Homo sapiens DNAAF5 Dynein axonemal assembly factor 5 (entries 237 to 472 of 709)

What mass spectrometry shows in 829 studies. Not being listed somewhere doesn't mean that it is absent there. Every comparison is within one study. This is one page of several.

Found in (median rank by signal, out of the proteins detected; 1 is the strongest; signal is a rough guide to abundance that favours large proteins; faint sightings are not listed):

- MelJuSo cells | #2100 of 5000 (2 studies, 1900 to 2200)
- NB1 cells | #2600 of 8300 (2 studies, 1600 to 3700)
- bone marrow mesenchymal stem cells | #2500 of 7100 (1 study)
- BT-474 cells | #2200 of 5800 (4 studies, 1700 to 2700)
- Burkitt lymphoma tumor | #2000 of 4900 (1 study)
- OCI-AML3 cells | #2100 of 5100 (2 studies, 2000 to 2100)
- SU.86.86 cells | #2600 of 7900 (1 study)
- CCRF-CEM cells | #1800 of 3600 (1 study)
- SK-OV-3 cells | #2100 of 4900 (2 studies, 1900 to 2200)
- HEL92.1.7 cells | #2200 of 5800 (1 study)
- ACHN cells | #1700 of 3400 (1 study)
- BT-20 cells | #2300 of 6000 (2 studies, 1900 to 2700)
- stem cell-derived cerebral organoids | #2200 of 5600 (1 study)
- MOLT-4 cells | #2200 of 5600 (2 studies)
- HFE145 cells | #1500 of 2400 (1 study)
- colon cancer cells | #2300 of 6100 (1 study)
- AML cells | #2200 of 5700 (3 studies, 760 to 2500)
- HepG2 cells | #2400 of 6700 (17 studies, middle half 2100 to 2800)
- Ramos cells | #2000 of 4500 (5 studies, 1200 to 2700)
- GAMG cells | #2500 of 7000 (2 studies, 1400 to 3600)
- NUGC-4 cells | #1400 of 2300 (1 study)
- HT-1080 cells | #2100 of 5000 (5 studies, 1100 to 2500)
- iPSC-derived astrocytes (Homo sapiens with JC polyomavirus) | #2600 of 7600 (1 study)
- skin tumor | #2400 of 6500 (1 study)
- pancreatic duct-like organoids | #2100 of 5000 (2 studies, 1800 to 2400)
- A431/CCKBR cells | #1800 of 3500 (1 study)
- iPSC-derived neural cells | #2800 of 8300 (1 study)
- OVCAR-3 cells | #2800 of 8700 (2 studies, 2100 to 3500)
- SH-SY5Y cells | #2600 of 7500 (11 studies, middle half 1900 to 3000)
- cancer-associated fibroblasts | #2500 of 6700 (2 studies, 1900 to 3100)
- brain microvascular endothelial cells | #2100 of 4900 (5 studies, 1800 to 2500)
- melanoma | #2600 of 7400 (2 studies, 1500 to 3700)
- BT-549 cells | #2300 of 5900 (4 studies, 1600 to 3100)
- RPMI-8226 cells | #2400 of 6200 (2 studies, 1900 to 3000)
- SK-HEP-1 cells | #1900 of 3600 (1 study)
- 92-1 cells | #1700 of 2900 (1 study)
- NIH:OVCAR-3 cells | #2200 of 4900 (1 study)
- HFFF2 cells | #2500 of 6700 (1 study)
- DAOY cells | #2400 of 5900 (2 studies, 1500 to 3300)
- dermal microvascular endothelial cells | #2500 of 6700 (2 studies, 2000 to 3000)
- OKF6/TERT1 cells | #2000 of 4100 (1 study)
- A549-ACE2 cells | #2300 of 5700 (3 studies, 1100 to 2600)
- EGI-1 cells | #2400 of 5800 (1 study)
- PL45 cells | #1600 of 2500 (1 study)
- MKN cells | #1500 of 2200 (1 study)
- Huh7 cells (Homo sapiens with MERS coronavirus) | #2600 of 6900 (1 study)
- gastric cancer cell lines | #2700 of 7500 (1 study)
- SUP-T1 cells | #1800 of 3100 (1 study)
- Capan-2 cells | #2200 of 4900 (1 study)
- VL-17A cells | #2500 of 6100 (1 study)
- Huh7 cells | #2700 of 7400 (9 studies, middle half 2400 to 4100)
- kidney endothelial cells | #2900 of 8500 (1 study)
- NLF cells | #1900 of 3600 (1 study)
- iPSC-derived myoblasts | #2400 of 5700 (1 study)
- A549-ACE2 cells (Homo sapiens with Severe acute respiratory syndrome coronavirus 2) | #2400 of 5700 (3 studies, 1100 to 2600)
- lentoid bodies | #3000 of 8700 (1 study)
- SQ20B cells | #1800 of 3200 (1 study)
- HPNE cells | #2200 of 4900 (1 study)
- coronary artery endothelial cells | #2200 of 4800 (1 study)
- CD8+ CAR-T cells | #2500 of 6400 (1 study)
- AC16 cells | #2600 of 6500 (2 studies, 2400 to 2800)
- neural progenitor cells | #2700 of 7300 (3 studies, 1900 to 3200)
- prostate cancer cells | #2900 of 8400 (2 studies, 1500 to 4400)
- mobilized peripheral blood CD34+ cells | #2900 of 8300 (1 study)
- TT cells | #2900 of 8100 (1 study)
- JSQ-3 cells | #1800 of 3300 (1 study)
- KM12SM cells | #2600 of 6700 (1 study)
- liver | #2600 of 6300 (2 studies, 2000 to 3200)
- HSB-2 cells | #1900 of 3300 (1 study)
- SUIT-2 cells | #1600 of 2500 (1 study)
- PEER cells | #1900 of 3400 (1 study)
- trophectoderm stem cells | #1800 of 3000 (1 study)
- iPSC-derived podocytes | #1900 of 3400 (1 study)
- dermal fibroblasts | #2400 of 5400 (4 studies, 1700 to 3100)
- SUM159PT cells | #2400 of 5600 (5 studies, 1600 to 2700)
- ovarian tumor | #2800 of 7300 (3 studies)
- placenta barrier model | #2700 of 7000 (1 study)
- lung | #2700 of 6700 (2 studies, 2400 to 3000)
- epithelial cells | #1800 of 2900 (1 study)
- SF188 cells | #1700 of 2800 (1 study)
- retinal pigment epithelium | #2800 of 7100 (1 study)
- HFFF-TERT fibroblasts (Homo sapiens with Vaccinia virus) | #2800 of 6900 (2 studies, 2600 to 3000)
- HFF-1 cells | #2800 of 7200 (2 studies, 2300 to 3300)
- foreskin fibroblasts | #2800 of 7200 (1 study)
- lung endothelial cells | #3100 of 8500 (1 study)
- SEM cells | #3000 of 8100 (1 study)
- intestinal epithelial cell monolayers | #2500 of 5500 (1 study)
- ovarian carcinoma | #2200 of 4400 (1 study)
- cardiac microtissues | #1800 of 2800 (1 study)
- NCI-H660 cells | #3300 of 9500 (1 study)
- A549-ACE2 cells (Homo sapiens with Severe acute respiratory syndrome-related coronavirus) | #2600 of 5700 (1 study)
- HPB-ALL cells | #1900 of 3200 (1 study)
- HFFF-TERT fibroblasts | #2800 of 6900 (2 studies, 2700 to 2900)
- HBEC3-KT cells | #2300 of 4600 (1 study)
- A375R cells | #2600 of 5600 (1 study)
- Huh1 cells | #2600 of 5900 (2 studies, 2000 to 3200)
- LNCaP AI cells | #2800 of 6700 (1 study)
- SK-MEL-28 cells | #3600 of 11000 (1 study)
- Mast97 cells | #3200 of 8700 (1 study)
- KM12 cells | #2600 of 5500 (2 studies, 2400 to 2700)
- tumor pericytes | #2600 of 5600 (1 study)
- aortic endothelial cells | #2700 of 6100 (2 studies, 2500 to 3000)
- ARPE-19 cells | #2800 of 6600 (2 studies, 2800 to 2900)
- giant cell tumor of bone cells | #2900 of 7000 (1 study)
- ACH-3P cells | #1800 of 2600 (1 study)
- cultured adipocytes | #2700 of 6000 (1 study)
- RS4;11 cells | #2700 of 5800 (1 study)
- Hs 766T cells | #1800 of 2700 (1 study)
- HCC1937 cells | #2200 of 4100 (1 study)
- keratinocytes | #2300 of 4200 (5 studies, 1100 to 2900)
- 22Rv1 cells | #2600 of 5600 (6 studies, 830 to 3500)
- BJ-5ta cells | #2800 of 6400 (1 study)
- HPAF-II cells | #2500 of 4900 (1 study)
- OV231 cells | #3000 of 7200 (1 study)
- HUVEC-CS cells | #2700 of 5900 (1 study)
- LS174T cells | #2400 of 4700 (2 studies, 2200 to 2700)
- low-grade serous ovarian carcinoma cell lines | #2600 of 5500 (1 study)
- LX-2 cells | #3000 of 7300 (2 studies, 2100 to 4000)
- telencephalic organoids | #2700 of 5900 (1 study)
- CHLA-266 cells | #1900 of 2700 (1 study)
- stem cell-derived islets | #2500 of 4700 (1 study)
- RC-K8 cells | #3200 of 7800 (1 study)
- KM12L4a cells | #2700 of 5600 (1 study)
- sperm | #2500 of 5000 (4 studies, 2200 to 2900)
- gingival fibroblasts (Homo sapiens with Human alphaherpesvirus 1) | #2600 of 5200 (1 study)
- blood outgrowth endothelial cells | #3300 of 8300 (1 study)
- LN-229 cells | #1900 of 2900 (1 study)
- KCNR cells | #3400 of 8700 (1 study)
- pelvis | #2700 of 5400 (1 study)
- osteosarcoma cells | #3000 of 7100 (1 study)
- SK-MEL-147 cells | #3200 of 8000 (1 study)
- ALL-SIL cells | #2100 of 3300 (1 study)
- MAST109 cells | #3400 of 8700 (1 study)
- KARPAS-45 cells | #2100 of 3400 (1 study)
- LPS141 cells | #3000 of 6600 (1 study)
- honeycomb cyst airway | #2200 of 3500 (1 study)
- skeletal muscle myotubes | #2100 of 3400 (2 studies, 1900 to 2400)
- dermal lymphatic endothelial cells | #2500 of 4600 (1 study)
- bronchial epithelial cells | #2500 of 4600 (2 studies, 2000 to 2900)
- induced neurons | #3200 of 7600 (3 studies, 2900 to 4100)
- WPMY-1 cells | #2000 of 3100 (1 study)
- SNU-387 cells | #2900 of 6300 (2 studies, 2800 to 3100)
- osteoblasts | #3100 of 7100 (1 study)
- soleus muscle | #2800 of 5800 (1 study)
- MD55A3 cells | #3300 of 7700 (1 study)
- MRC-5 cells | #2900 of 5900 (1 study)
- endothelial colony forming cells | #3400 of 8300 (1 study)
- MRC-5 cells (Homo sapiens with Simian adenovirus Y25 with Severe acute respiratory syndrome coronavirus 2) | #2900 of 5900 (1 study)
- leukemic stem/progenitor cells | #3300 of 7800 (1 study)
- HepAD38 cells | #2500 of 4400 (1 study)
- KM12C cells | #3100 of 6800 (1 study)
- MNT-1 cells | #2800 of 5800 (2 studies, 2100 to 3600)
- liver endothelial cells | #3500 of 8400 (1 study)
- SK-N-BE(2) cells (Homo sapiens with Human alphaherpesvirus 3) | #2800 of 5600 (1 study)
- trophoblast stem cells | #2700 of 5200 (2 studies, 2500 to 2900)
- pericytes | #3000 of 6500 (1 study)
- DKFZ-BT40 cells | #2800 of 5600 (1 study)
- esophagus | #2900 of 5900 (2 studies, 2800 to 3000)
- mesenchymal stem cells | #3100 of 6900 (2 studies, 2700 to 3600)
- tumor | #3000 of 6200 (1 study)
- DLD-1 cells | #3300 of 7800 (4 studies, 2300 to 4100)
- cardiac endothelial cells | #3500 of 8400 (1 study)
- patient-derived glioblastoma cells | #2400 of 4100 (1 study)
- blood | #2200 of 3400 (1 study)
- organotypic epidermis | #3100 of 6700 (1 study)
- bone marrow mesenchymal stromal cells | #2900 of 5800 (1 study)
- naive pluripotent stem cells | #2500 of 4300 (1 study)
- QH cells | #2300 of 3500 (1 study)
- H226 cells | #2200 of 3100 (1 study)
- iPSC-derived neurons | #3500 of 8100 (3 studies, 2000 to 5300)
- pericytes (Homo sapiens with Human immunodeficiency virus 1 with Severe acute respiratory syndrome coronavirus 2) | #3100 of 6500 (1 study)
- MOLT-16 cells | #2200 of 3400 (1 study)
- brain | #2900 of 5500 (2 studies, 2000 to 3700)
- iPSC-derived retinal pigment epithelium | #3400 of 7600 (1 study)
- AsPC-1 cells | #3200 of 6700 (1 study)
- P12-ICHIKAWA cells | #2300 of 3300 (1 study)
- HCT-15 cells | #2900 of 5400 (1 study)
- NBL-S cells | #2500 of 3900 (1 study)
- meibomian gland carcinoma cells | #2400 of 3800 (1 study)
- THP-1 cells (Homo sapiens with Semliki Forest virus) | #2800 of 4900 (1 study)
- T cells | #2800 of 5100 (3 studies, 1700 to 3400)
- synovial membrane | #3300 of 7000 (1 study)
- LOUCY cells | #2400 of 3600 (1 study)
- pericytes (Homo sapiens with Severe acute respiratory syndrome coronavirus 2) | #3200 of 6500 (1 study)
- cerebral organoids | #3400 of 7200 (4 studies, 2500 to 4500)
- iPSC-derived astrocytes | #3300 of 6900 (2 studies, 2800 to 3800)
- bronchoalveolar lavage fluid | #2700 of 4600 (1 study)
- pleura | #3000 of 5500 (1 study)
- Hs 578T cells | #3000 of 5600 (2 studies, 2000 to 4000)
- NCI-H929 cells | #3700 of 8500 (1 study)
- HLE-B3 cells | #2700 of 4600 (1 study)
- skin organoid epidermis | #3400 of 7100 (1 study)
- nasal mucosa | #2500 of 4000 (1 study)
- trophectoderm-like cells | #3800 of 8600 (1 study)
- iPSC-derived endothelial cells | #3300 of 6700 (1 study)
- lung tumor | #3300 of 6800 (2 studies, 3000 to 3700)
- lung microvascular endothelial cells | #2700 of 4600 (1 study)
- bronchial epithelial cells (Homo sapiens with Severe acute respiratory syndrome-related coronavirus) | #3000 of 5400 (1 study)
- aortic smooth muscle cells | #2900 of 5300 (1 study)
- synovial fibroblasts | #3100 of 6000 (1 study)
- CD34+ hematopoietic stem/progenitor cells | #3400 of 7000 (1 study)
- NCI-H2030 cells | #3100 of 5600 (2 studies, 2700 to 3400)
- pancreas | #3000 of 5400 (2 studies, 2400 to 3600)
- OVSAHO cells | #2900 of 5000 (1 study)
- HFFF2 cells (Homo sapiens with Human betaherpesvirus 5) | #3400 of 6800 (1 study)
- KURAMOCHI cells | #2900 of 5100 (1 study)
- hepatic stellate cells | #3300 of 6400 (1 study)
- fibroblasts | #3500 of 7300 (3 studies, 2000 to 3500)
- T-ALL cells | #3600 of 7500 (1 study)
- umbilical vein endothelial cells | #3200 of 5900 (3 studies, 2400 to 3600)
- HEL cells | #3100 of 5500 (1 study)
- BeWo b30 cells | #2600 of 4000 (1 study)
- MEG-01 cells | #3500 of 7300 (2 studies, 2400 to 4700)
- THP-1 macrophages | #3100 of 5600 (4 studies, 1900 to 3700)
- bronchial epithelial cells (Homo sapiens with Severe acute respiratory syndrome coronavirus 2) | #3000 of 5400 (1 study)
- kidney organoids | #2700 of 4200 (1 study)
- AGS cells | #3400 of 6400 (2 studies, 3300 to 3500)
- bladder cancer cell lines | #2900 of 4900 (1 study)
- colon goblet cells | #3500 of 6800 (1 study)
- urothelial cells (Homo sapiens with BK polyomavirus) | #3700 of 7500 (1 study)
- iPSC-derived cardioids | #2900 of 4600 (1 study)
- CD4+ T cells | #3700 of 7700 (2 studies, 2800 to 4700)
- prostate cancer organoids | #3600 of 7100 (1 study)
- LGG275 astrocytoma cells | #3100 of 5300 (1 study)
- cardiac organoids | #3500 of 6600 (1 study)
- EA.hy926 cells | #3900 of 7900 (2 studies, 2900 to 4800)
- bone marrow plasma cells | #3400 of 5900 (1 study)
- exocrine pancreas | #3300 of 5800 (2 studies, 2700 to 3900)
- urothelial cells | #3800 of 7500 (1 study)
- pancreatic stellate cells | #2900 of 4200 (1 study)
- iPSC-derived macrophages | #4200 of 9100 (1 study)
- dental pulp stem cells | #2900 of 4400 (1 study)
- pancreatic neuroendocrine neoplasm | #3700 of 7000 (1 study)
- transplanted colon organoids | #3100 of 4700 (1 study)
- Merkel cell carcinoma xenograft tumor (Homo sapiens with Mus musculus) | #4700 of 11000 (1 study)
- SK-MEL-239 cells | #3100 of 4700 (1 study)